== Zea mays ZEAMMB73_Zm00001d021965 Peroxidase [A0A1D6II57] ==

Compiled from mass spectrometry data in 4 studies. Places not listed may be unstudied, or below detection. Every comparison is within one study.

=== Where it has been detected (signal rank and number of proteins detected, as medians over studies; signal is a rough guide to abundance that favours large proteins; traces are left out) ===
root (Zea mays with Herbaspirillum seropedicae) — no. 300 of 1000 (1 study)
root — no. 1400 of 3700 (2 studies, 560 to 2200)

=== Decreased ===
water stress vs well-watered [leaves of drought-sensitive popcorn inbred line L61 (Zea mays var. everta)]: quantified only in sensitive irrigated (n=3)